GlcCer 14:1;O2/20:0;O

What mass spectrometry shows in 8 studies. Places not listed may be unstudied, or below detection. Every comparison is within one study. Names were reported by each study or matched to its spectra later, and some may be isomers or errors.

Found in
blood plasma (Homo sapiens); 3 studies
K562 cells (Homo sapiens); 1 study
liver (Homo sapiens); 1 study
juvenile whole animal (Metacarcinus magister); 1 study
whole animal (Metacarcinus magister); 1 study
cecal contents (Mus musculus); 1 study
peritoneal macrophages (Mus musculus); 1 study
bone marrow-derived macrophages (Mus musculus); 1 study
blood serum (Mus musculus); 1 study
blood serum (Mus musculus with Toxoplasma gondii); 1 study